PA1462 (Probable plasmid partitioning protein), Pseudomonas aeruginosa [G3XCW7]

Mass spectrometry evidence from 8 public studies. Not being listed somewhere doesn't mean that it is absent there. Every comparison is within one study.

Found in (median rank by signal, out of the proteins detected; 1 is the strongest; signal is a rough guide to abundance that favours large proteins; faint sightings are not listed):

- cultured cells (Pseudomonas aeruginosa with Pseudomonas phage WCHPA-P1) | rank 840 of 3400 (1 study)
- cultured cells | rank 1800 of 3300 (7 studies, 950 to 2400)
- cultured cells (Pseudomonas aeruginosa with Pseudomonas phage phiKZ) | rank 2100 of 3300 (1 study)
- intracellular in epithelial cells (Pseudomonas aeruginosa with Homo sapiens) | rank 2800 of 4200 (1 study)